## Twinfilin-1 (TWF1) in Saccharomyces cerevisiae

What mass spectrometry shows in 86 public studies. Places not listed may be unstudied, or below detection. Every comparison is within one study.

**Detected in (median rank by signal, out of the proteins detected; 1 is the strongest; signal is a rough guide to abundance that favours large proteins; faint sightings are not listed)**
colonies	no. 770 of 2500 (1 study)
meiotic cells	no. 940 of 2600 (1 study)
cultured cells	no. 1000 of 3100 (76 studies, middle half 820 to 1200)

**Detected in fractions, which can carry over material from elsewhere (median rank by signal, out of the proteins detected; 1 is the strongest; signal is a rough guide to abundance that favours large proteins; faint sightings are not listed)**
cultured cells, nucleus	no. 590 of 3300 (1 study)
cultured cells, soluble fraction	no. 670 of 2700 (1 study)
cultured cells, chromatin	no. 1000 of 4000 (1 study)

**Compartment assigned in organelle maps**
actin-associated	yeast cells
actin cytoskeleton	yeast cells

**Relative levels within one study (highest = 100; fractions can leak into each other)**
fractions of cultured cells: whole 100, crude membranes 31, carbonate-washed membranes 24, ER membranes, Rtn1 immunoisolation 24
fractions of cultured cells: cytosol 100, 1,000 g pellet 68, 3,000 g pellet 47, 12,000 g pellet 25, down to 78,000 g pellet 4

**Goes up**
wild-type Saccharomyces cerevisiae cells grown in SCD medium; tunicamycin (4 h) vs untreated: 2.6-fold (n=4)
wild-type Saccharomyces cerevisiae cells grown in SCD medium; tunicamycin (4 h) vs untreated, in rpn4 deletion cells: 1.8-fold (n=4)
Saccharomyces cerevisiae chemostat cultures at dilution rate 0.2 per hour; nitrogen limitation (C/N 50) vs carbon limitation: 2.4-fold (n=2)
Saccharomyces cerevisiae chemostat cultures at dilution rate 0.2 per hour; nitrogen limitation (C/N 115) vs carbon limitation: 3.6-fold (n=2)
BY4741 yeast cells; NatB catalytic subunit (naa20) knockout vs wild type, both in synthetic complete medium at 30 °C: 1.6-fold (n=4)
chromatin fraction of alpha-factor G1-arrested Saccharomyces cerevisiae cells; Zeocin vs untreated, in wild-type cells: 1.5-fold (n=3)
Saccharomyces cerevisiae cells; 37 °C for 60 min vs 25 °C, Hsf1-depleted Msn2/4-deleted cells: 1.9-fold (n=3)
sucrose gradient fractions of formaldehyde-crosslinked cytoplasmic extracts from Saccharomyces cerevisiae BY4741 cells; 0.45 mM H2O2 (15 min) vs untreated, monosome fraction: 2.9-fold (n=4)
sucrose gradient fractions of formaldehyde-crosslinked cytoplasmic extracts from Saccharomyces cerevisiae BY4741 cells; 10 mM 3-AT (15 min) vs untreated, monosome fraction: 3.5-fold (n=4)
exponentially growing Saccharomyces cerevisiae W303 cells in YEPD medium at 25 °C; ubc4 deletion vs wild type: 1.3-fold (n=3)
whole-cell homogenate of Saccharomyces cerevisiae (strain SSY122) cells grown in SCD medium; 8 mM DTT (2 h) vs untreated: 1.8-fold (n=3)
whole-cell homogenate of Saccharomyces cerevisiae (strain SSY122) cells grown in SCD medium; 2 ug/ml tunicamycin (3 h) vs untreated: 1.9-fold (n=3)
Saccharomyces cerevisiae cells; ethanol vs glucose as carbon source, wild type: 1.6-fold (n=4)
mitochondria isolated from Saccharomyces cerevisiae YPH499 cells; 37 °C vs 23 °C in wild type: 2.7-fold (n=4)

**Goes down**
Saccharomyces cerevisiae cells; 2 h recovery vs YPE growth, wild type: 1.5-fold (n=3)

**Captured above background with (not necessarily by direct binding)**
anti-ALFA pull-downs from Saccharomyces cerevisiae cells; ALFA-tagged Lcb1 lacking transmembrane helix 1 pull-down vs untagged control pull-down: 2.5-fold (n=3)

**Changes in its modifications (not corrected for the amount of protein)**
S172 phosphorylation (P53250): Saccharomyces cerevisiae cells grown in synthetic dextrose complete medium; rapamycin for 1 h vs untreated, in npr1 deletion cells: 2.3-fold higher (n=3)
S308 phosphorylation (P53250): Saccharomyces cerevisiae cells grown in SD medium; 8 days of starvation vs exponential growth, both untreated: quantified only in day 8 untreated (n=3)
S308 phosphorylation (P53250): Saccharomyces cerevisiae BY4741 cells; starvation vs exponential growth: 24-fold higher (n=2)